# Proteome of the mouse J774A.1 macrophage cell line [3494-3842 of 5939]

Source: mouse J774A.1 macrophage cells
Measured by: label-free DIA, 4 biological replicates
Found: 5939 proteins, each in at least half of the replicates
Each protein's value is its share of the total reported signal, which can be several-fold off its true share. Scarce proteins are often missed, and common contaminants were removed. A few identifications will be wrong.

Symbol,Name,Abundance (ppm)
Gmfb,Glia maturation factor beta,14
Ndufaf1,"Complex I intermediate-associated protein 30, mitochondrial",14
Znf800,Zinc finger protein 800,14
Nsun5,28S rRNA (cytosine-C(5))-methyltransferase,14
Map1lc3b,Microtubule-associated protein 1 light chain 3 beta,14
Mtpap,"Poly(A) RNA polymerase, mitochondrial",14
Nudt3,Diphosphoinositol polyphosphate phosphohydrolase 1,14
Sun1,SUN domain-containing protein 1,14
Hectd1,E3 ubiquitin-protein ligase HECTD1,14
Coq9,"Ubiquinone biosynthesis protein COQ9, mitochondrial",14
Mrps12,Small ribosomal subunit protein uS12m,14
Cdk12,Cyclin-dependent kinase 12,14
Nufip1,FMR1-interacting protein NUFIP1,14
Ndc80,Kinetochore protein NDC80 homolog,14
Bcs1l,Mitochondrial chaperone BCS1,14
Ipo8,Importin-8,14
Naa20,N-alpha-acetyltransferase 20,14
Bicd2,Protein bicaudal D homolog 2,14
Pgm3,Phosphoacetylglucosamine mutase,14
Gopc,Golgi-associated PDZ and coiled-coil motif-containing protein,14
Cstf2t,Cleavage stimulation factor subunit 2 tau variant,14
Erbin,Erbin,14
Senp1,Sentrin-specific protease 1,14
Mgat1,"Alpha-1,3-mannosyl-glycoprotein 2-beta-N-acetylglucosaminyltransferase",14
Pip4k2b,Phosphatidylinositol 5-phosphate 4-kinase type-2 beta,14
Znf106,Zinc finger protein 106,14
Cd84,SLAM family member 5,14
Atxn2,Ataxin-2,14
Trem2,Triggering receptor expressed on myeloid cells 2,14
Zeb2,Zinc finger E-box-binding homeobox 2,14
Ap3s2,AP-3 complex subunit sigma-2,14
Trrap,Transformation/transcription domain-associated protein,14
Pea15,Astrocytic phosphoprotein PEA-15,14
Virma,Protein virilizer homolog,14
Xrcc5,X-ray repair cross-complementing protein 5,14
Prkrip1,PRKR-interacting protein 1,14
Ddx28,Probable ATP-dependent RNA helicase DDX28,14
Znf512,Zinc finger protein 512,14
Pex16,Peroxisomal membrane protein PEX16,14
Ddx50,ATP-dependent RNA helicase DDX50,14
Pik3r4,Phosphoinositide 3-kinase regulatory subunit 4,14
Selenok,Selenoprotein K,14
Pih1d1,PIH1 domain-containing protein 1,14
Ranbp9,Ran-binding protein 9,14
Glipr2,Golgi-associated plant pathogenesis-related protein 1,14
Txndc15,Thioredoxin domain-containing protein 15,14
Mettl13,eEF1A lysine and N-terminal methyltransferase,14
Dsn1,Kinetochore-associated protein DSN1 homolog,14
Pcbd2,Pterin-4-alpha-carbinolamine dehydratase 2,14
Rbis,Ribosomal biogenesis factor,14
Irak4,Interleukin-1 receptor-associated kinase 4,14
Abca3,Phospholipid-transporting ATPase ABCA3,14
Tmem230,Transmembrane protein 230,14
Strn4,Striatin-4,14
Ppip5k2,Inositol hexakisphosphate and diphosphoinositol-pentakisphosphate kinase 2,14
Ncor2,Nuclear receptor corepressor 2,14
Nsd3,Histone-lysine N-methyltransferase NSD3,14
Tbc1d17,TBC1 domain family member 17,14
Wdr70,WD repeat-containing protein 70,14
Pnpo,Pyridoxine-5'-phosphate oxidase,14
Klf13,Krueppel-like factor 13,14
Snf8,Vacuolar-sorting protein SNF8,14
Cdt1,DNA replication factor Cdt1,14
Irf8,Interferon regulatory factor 8,14
Armc8,Armadillo repeat-containing protein 8,14
Wdr6,tRNA (34-2'-O)-methyltransferase regulator WDR6,14
Trappc13,Trafficking protein particle complex subunit 13,14
Lman2l,VIP36-like protein,14
Retreg3,Reticulophagy regulator 3,14
Mipep,Mitochondrial intermediate peptidase,14
Gmds,"GDP-mannose 4,6 dehydratase",14
Ctdsp1,Carboxy-terminal domain RNA polymerase II polypeptide A small phosphatase 1,14
Camk2g,Calcium/calmodulin-dependent protein kinase type II subunit gamma,14
Slc9a9,Sodium/hydrogen exchanger 9,14
Ipo11,Importin-11,14
Smc5,Structural maintenance of chromosomes protein 5,14
Ramac,RNA guanine-N7 methyltransferase activating subunit,14
Ldlrap1,Low density lipoprotein receptor adapter protein 1,14
Sumf2,Inactive C-alpha-formylglycine-generating enzyme 2,13
Adgb,Androglobin,13
Dpm3,Dolichol-phosphate mannosyltransferase subunit 3,13
Ccl2,C-C motif chemokine 2,13
Fam210a,Protein FAM210A,13
Heatr6,HEAT repeat-containing protein 6,13
Lancl1,Glutathione S-transferase LANCL1,13
Abcg1,ATP-binding cassette sub-family G member 1,13
Ints6,Integrator complex subunit 6,13
S100a10,Protein S100-A10,13
Lpcat4,Lysophospholipid acyltransferase LPCAT4,13
Psme3ip1,PSME3-interacting protein,13
Ccdc51,Mitochondrial potassium channel,13
Irf2bpl,Probable E3 ubiquitin-protein ligase IRF2BPL,13
Cdca5,Sororin,13
Ctnna1,Catenin alpha-1,13
Tmem167a,Protein kish-A,13
Fem1b,Protein fem-1 homolog B,13
Tex30,Testis-expressed protein 30,13
Parvb,Beta-parvin,13
Nt5c3b,7-methylguanosine phosphate-specific 5'-nucleotidase,13
Tfb1m,"Dimethyladenosine transferase 1, mitochondrial",13
Cmss1,Protein CMSS1,13
Ttc9c,Tetratricopeptide repeat protein 9C,13
Atxn3,Ataxin-3,13
Tbck,TBC domain-containing protein kinase-like protein,13
Abcf3,ATP-binding cassette sub-family F member 3,13
Dock1,Dedicator of cytokinesis protein 1,13
Dnajc1,DnaJ homolog subfamily C member 1,13
Slu7,Pre-mRNA-splicing factor SLU7,13
Nsun4,5-cytosine rRNA methyltransferase NSUN4,13
Bst2,Bone marrow stromal antigen 2,13
Slc4a2,Anion exchange protein 2,13
Cdkn1a,Cyclin-dependent kinase inhibitor 1,13
Qrich1,Transcriptional regulator QRICH1,13
Nhlrc2,NHL repeat-containing protein 2,13
Pop7,Ribonuclease P protein subunit p20,13
Nfkbib,NF-kappa-B inhibitor beta,13
Marchf5,E3 ubiquitin-protein ligase MARCHF5,13
Gins3,DNA replication complex GINS protein PSF3,13
Scly,Selenocysteine lyase,13
Nmi,N-myc-interactor,13
Anks1a,Ankyrin repeat and SAM domain-containing protein 1A,13
Cisd3,"CDGSH iron-sulfur domain-containing protein 3, mitochondrial",13
Sumo3,Small ubiquitin-related modifier 3,13
Arhgap27,Rho GTPase-activating protein 27,13
Chchd7,Coiled-coil-helix-coiled-coil-helix domain-containing protein 7,13
Ktn1,Kinectin,13
Vps39,Vam6/Vps39-like protein,13
Rock2,Rho-associated protein kinase 2,13
Hmmr,Hyaluronan mediated motility receptor,13
Mtf2,Metal-response element-binding transcription factor 2,13
Vsir,V-type immunoglobulin domain-containing suppressor of T-cell activation,13
Gcdh,"Glutaryl-CoA dehydrogenase, mitochondrial",13
Paox,Peroxisomal N(1)-acetyl-spermine/spermidine oxidase,13
Enoph1,Enolase-phosphatase E1,13
Fgd2,"FYVE, RhoGEF and PH domain-containing protein 2",13
Junb,Transcription factor JunB,13
Bid,BH3-interacting domain death agonist,13
Dctn3,Dynactin subunit 3,13
Mycbp,c-Myc-binding protein,13
Rpp38,Ribonuclease P protein subunit p38,13
Msrb2,"Methionine-R-sulfoxide reductase B2, mitochondrial",13
Fam210b,"Protein FAM210B, mitochondrial",13
Coq7,"NADPH-dependent 3-demethoxyubiquinone 3-hydroxylase, mitochondrial",13
Tor1a,Torsin-1A,13
Adar,Double-stranded RNA-specific adenosine deaminase,13
Tubgcp2,Gamma-tubulin complex component 2,13
Trim33,E3 ubiquitin-protein ligase TRIM33,13
Foxk2,Forkhead box protein K2,13
Slc35e1,Solute carrier family 35 member E1,13
Vwa8,von Willebrand factor A domain-containing protein 8,13
Usf1,Upstream stimulatory factor 1,13
Bicd1/Bicd2,Protein bicaudal D homolog 1,13
Ptp4a2/Ptp4a1,Protein tyrosine phosphatase type IVA 2,13
Vps52,Vacuolar protein sorting-associated protein 52 homolog,13
Cep170,Centrosomal protein of 170 kDa,13
Prkra,Interferon-inducible double-stranded RNA-dependent protein kinase activator A,13
Cyp4f3,Cytochrome P450 4F3,13
Tent4b,Terminal nucleotidyltransferase 4B,12
Tlr9,Toll-like receptor 9,12
Ndufaf5,"Arginine-hydroxylase NDUFAF5, mitochondrial",12
Pinx1,PIN2/TERF1-interacting telomerase inhibitor 1,12
Cks2,Cyclin-dependent kinases regulatory subunit 2,12
Rab11fip1,Rab11 family-interacting protein 1,12
Gfm2,"Ribosome-releasing factor 2, mitochondrial",12
Nck1,SH2/SH3 adapter protein Nck1,12
Dis3l2,DIS3-like exonuclease 2,12
Wdr55,WD repeat-containing protein 55,12
Qrsl1,"Glutamyl-tRNA(Gln) amidotransferase subunit A, mitochondrial",12
Card19,Caspase recruitment domain-containing protein 19,12
Exoc7,Exocyst complex component 7,12
Trmt10c,tRNA methyltransferase 10 homolog C,12
Mtif3,"Translation initiation factor IF-3, mitochondrial",12
Gmeb2,Glucocorticoid modulatory element-binding protein 2,12
Mafb,Transcription factor MafB,12
Prpf38b,Pre-mRNA-splicing factor 38B,12
Ndufs6,"NADH dehydrogenase [ubiquinone] iron-sulfur protein 6, mitochondrial",12
Itm2b,Integral membrane protein 2B,12
Kin,DNA/RNA-binding protein KIN17,12
Spg7,Mitochondrial inner membrane m-AAA protease component paraplegin,12
Ppp1r12c,Protein phosphatase 1 regulatory subunit 12C,12
S100a13,Protein S100-A13,12
App,Amyloid-beta precursor protein,12
Xrn1,5'-3' exoribonuclease 1,12
Ankrd46,Ankyrin repeat domain-containing protein 46,12
Diaph2,Protein diaphanous homolog 2,12
Arhgap10,Rho GTPase-activating protein 10,12
Tmem9b,Transmembrane protein 9B,12
Arpin,Arpin,12
Mpdu1,Mannose-P-dolichol utilization defect 1 protein,12
Cog1,Conserved oligomeric Golgi complex subunit 1,12
Polr3d,DNA-directed RNA polymerase III subunit RPC4,12
Lias,"Lipoyl synthase, mitochondrial",12
Afg2a,ATPase family gene 2 protein homolog A,12
Micu2,"Calcium uptake protein 2, mitochondrial",12
Pofut2,GDP-fucose protein O-fucosyltransferase 2,12
Opa3,Optic atrophy 3 protein homolog,12
Znf280c,Zinc finger protein 280C,12
Polr1h,DNA-directed RNA polymerase I subunit RPA12,12
Itprid2,Protein ITPRID2,12
Ptpro,Receptor-type tyrosine-protein phosphatase O,12
Clk3,Dual specificity protein kinase CLK3,12
Psmg3,Proteasome assembly chaperone 3,12
Lsm14b,Protein LSM14 homolog B,12
Ampd3,AMP deaminase 3,12
Ppp3cb,Serine/threonine-protein phosphatase 2B catalytic subunit beta isoform,12
Ptgr3,Prostaglandin reductase-3,12
Pik3c2a,Phosphatidylinositol 4-phosphate 3-kinase C2 domain-containing subunit alpha,12
Nqo2,Ribosyldihydronicotinamide dehydrogenase [quinone],12
Raf1,RAF proto-oncogene serine/threonine-protein kinase,12
Tollip,Toll-interacting protein,12
Chmp5,Charged multivesicular body protein 5,12
Usp36,Ubiquitin carboxyl-terminal hydrolase 36,12
Psmd10,26S proteasome non-ATPase regulatory subunit 10,12
Ctc1,CST complex subunit CTC1,12
Pdk1,"[Pyruvate dehydrogenase (acetyl-transferring)] kinase isozyme 1, mitochondrial",12
Stim1,Stromal interaction molecule 1,12
Cd40,Tumor necrosis factor receptor superfamily member 5,12
Smyd3,Histone-lysine N-methyltransferase SMYD3,12
Wwp2,NEDD4-like E3 ubiquitin-protein ligase WWP2,12
Dnajb14,DnaJ homolog subfamily B member 14,12
Ralgapb,Ral GTPase-activating protein subunit beta,12
Anpep,Aminopeptidase N,12
Mettl1,tRNA (guanine-N(7)-)-methyltransferase,12
Slc25a51,Mitochondrial nicotinamide adenine dinucleotide transporter SLC25A51,12
Fech,"Ferrochelatase, mitochondrial",12
Ripk1,Receptor-interacting serine/threonine-protein kinase 1,12
Jmjd1c,Probable JmjC domain-containing histone demethylation protein 2C,12
Polb,DNA polymerase beta,12
Ptpn23,Tyrosine-protein phosphatase non-receptor type 23,12
Coq3,"Ubiquinone biosynthesis O-methyltransferase, mitochondrial",12
Ctdp1,RNA polymerase II subunit A C-terminal domain phosphatase,12
Znf516,Zinc finger protein 516,12
Stx16,Syntaxin-16,12
Gabpa,GA-binding protein alpha chain,12
Slc7a6os,Probable RNA polymerase II nuclear localization protein SLC7A6OS,12
Vps28,Vacuolar protein sorting-associated protein 28 homolog,12
Atad5,ATPase family AAA domain-containing protein 5,12
Custos,Protein CUSTOS,12
Qtrt1,Queuine tRNA-ribosyltransferase catalytic subunit 1,12
Klhl22,Kelch-like protein 22,12
Orc1,Origin recognition complex subunit 1,12
Evi2a,Protein EVI2A,12
Tmx4,Thioredoxin-related transmembrane protein 4,12
Cmc1,COX assembly mitochondrial protein homolog,12
Commd5,COMM domain-containing protein 5,12
Gpat4,Glycerol-3-phosphate acyltransferase 4,12
Rras,Ras-related protein R-Ras,12
Cog7,Conserved oligomeric Golgi complex subunit 7,12
Rab3d,Ras-related protein Rab-3D,12
Samd1,Sterile alpha motif domain-containing protein 1,12
Yif1b,Protein YIF1B,12
Atpaf1,ATP synthase mitochondrial F1 complex assembly factor 1,12
Med8,Mediator of RNA polymerase II transcription subunit 8,12
Cdca2,Cell division cycle-associated protein 2,12
Tmem115,Transmembrane protein 115,12
Eml3,Echinoderm microtubule-associated protein-like 3,12
Cln3,Battenin,12
Cdyl,Chromodomain Y-like protein,12
Lclat1,Lysocardiolipin acyltransferase 1,12
Aar2,Protein AAR2 homolog,12
Mvb12a,Multivesicular body subunit 12A,12
Mrfap1,MORF4 family-associated protein 1,12
Stat3,Signal transducer and activator of transcription 3,12
Cbx8,Chromobox protein homolog 8,12
Exog,"Nuclease EXOG, mitochondrial",12
Sphk2,Sphingosine kinase 2,12
Nol8,Nucleolar protein 8,12
Aida,"Axin interactor, dorsalization-associated protein",12
Ccnk,Cyclin-K,11
Ahsa2,Activator of 90 kDa heat shock protein ATPase homolog 2,11
Ppp4r3b,Serine/threonine-protein phosphatase 4 regulatory subunit 3B,11
Galc,Galactocerebrosidase,11
Cdk14,Cyclin-dependent kinase 14,11
Eif2b1,Translation initiation factor eIF2B subunit alpha,11
Uhrf2,E3 ubiquitin-protein ligase UHRF2,11
Ccdc127,Coiled-coil domain-containing protein 127,11
Dnajc17,DnaJ homolog subfamily C member 17,11
Pla2g7,Platelet-activating factor acetylhydrolase,11
Hspa13,Heat shock 70 kDa protein 13,11
Smarca2,SWI/SNF-related matrix-associated actin-dependent regulator of chromatin subfamily A member 2,11
Cox16,"Cytochrome c oxidase assembly protein COX16 homolog, mitochondrial",11
Parp12,Protein mono-ADP-ribosyltransferase PARP12,11
Tacc3,Transforming acidic coiled-coil-containing protein 3,11
Fahd1,"Oxaloacetate tautomerase FAHD1, mitochondrial",11
Sft2d3,Vesicle transport protein SFT2C,11
Fiz1,Flt3-interacting zinc finger protein 1,11
Tpst2,Protein-tyrosine sulfotransferase 2,11
Arl4c,ADP-ribosylation factor-like protein 4C,11
Clcn4/Clcn5,H(+)/Cl(-) exchange transporter 4,11
Tnip1,TNFAIP3-interacting protein 1,11
Znfx1,NFX1-type zinc finger-containing protein 1,11
Q9CWU4,UPF0690 protein C1orf52 homolog,11
Cul2,Cullin-2,11
Map4k1,Mitogen-activated protein kinase kinase kinase kinase 1,11
Pisd,"Phosphatidylserine decarboxylase proenzyme, mitochondrial",11
Tssc4,U5 small nuclear ribonucleoprotein TSSC4,11
Tnpo2,Transportin-2,11
Wdr41,WD repeat-containing protein 41,11
Rpp40,Ribonuclease P protein subunit p40,11
Rad23a,UV excision repair protein RAD23 homolog A,11
Supv3l1,"ATP-dependent RNA helicase SUPV3L1, mitochondrial",11
Tut1,Speckle targeted PIP5K1A-regulated poly(A) polymerase,11
Lipe,Hormone-sensitive lipase,11
Dlgap4,Disks large-associated protein 4,11
Cenpe,Centromere-associated protein E,11
Synj1,Synaptojanin-1,11
Exoc5,Exocyst complex component 5,11
Eipr1,EARP and GARP complex-interacting protein 1,11
Bles03,UPF0696 protein C11orf68 homolog,11
Sirt2,NAD-dependent protein deacetylase sirtuin-2,11
Gstm5,Glutathione S-transferase Mu 5,11
Rtf1,RNA polymerase-associated protein RTF1 homolog,11
Med17,Mediator of RNA polymerase II transcription subunit 17,11
Fam76a,Protein FAM76A,11
Pde6d,"Retinal rod rhodopsin-sensitive cGMP 3',5'-cyclic phosphodiesterase subunit delta",11
Sfxn2,Sideroflexin-2,11
Nubpl,Iron-sulfur cluster transfer protein NUBPL,11
Riok1,Serine/threonine-protein kinase RIO1,11
Ptges2,Prostaglandin E synthase 2,11
Sestd1,SEC14 domain and spectrin repeat-containing protein 1,11
Cd86,T-lymphocyte activation antigen CD86,11
Nsmce3,Non-structural maintenance of chromosomes element 3 homolog,11
Vps26c,Vacuolar protein sorting-associated protein 26C,11
Nit1,Deaminated glutathione amidase,11
Maip1,"m-AAA protease-interacting protein 1, mitochondrial",11
Ankle2,Ankyrin repeat and LEM domain-containing protein 2,11
Sbno1,Protein strawberry notch homolog 1,11
Eef1akmt4,EEF1A lysine methyltransferase 4,11
Fnbp4,Formin-binding protein 4,11
Chmp2b,Charged multivesicular body protein 2b,11
Chmp6,Charged multivesicular body protein 6,11
Itga9,Integrin alpha-9,11
Dnm3,Dynamin-3,11
Rab5if,GEL complex subunit OPTI,11
Nelfcd,Negative elongation factor D,11
Naa35,"N-alpha-acetyltransferase 35, NatC auxiliary subunit",11
Dennd10,DENN domain-containing protein 10,11
Reep3,Receptor expression-enhancing protein 3,11
Hs1bp3,HCLS1-binding protein 3,11
Ccnt1,Cyclin-T1,11
Sdhd,"Succinate dehydrogenase [ubiquinone] cytochrome b small subunit, mitochondrial",11
Pik3r1,Phosphatidylinositol 3-kinase regulatory subunit alpha,11
Fam20c,Extracellular serine/threonine protein kinase FAM20C,11
Hyi,Putative hydroxypyruvate isomerase,11
Lonp2,"Lon protease homolog 2, peroxisomal",11
Casp7,Caspase-7,11
Mis18bp1,Mis18-binding protein 1,11
Sgf29,SAGA-associated factor 29,11
Tbc1d22a,TBC1 domain family member 22A,11